Title: Gossypium hirsutum LOC107944052 (phosphoglucomutase (alpha-D-glucose-1,6-bisphosphate-dependent)) [A0A1U8N2P1]

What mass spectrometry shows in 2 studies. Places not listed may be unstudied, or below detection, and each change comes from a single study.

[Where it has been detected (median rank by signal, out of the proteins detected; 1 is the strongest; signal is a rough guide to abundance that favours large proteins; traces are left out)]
* pollen	no. 560 of 810 (1 study)
* mature pollen	no. 1400 of 4400 (1 study)
* pollen, binucleate microspore stage	no. 1600 of 4500 (1 study)
* anther	no. 1500 of 3100 (1 study)
* leaf	no. 1500 of 3000 (1 study)
* pollen, tetrad stage	no. 3000 of 4400 (1 study)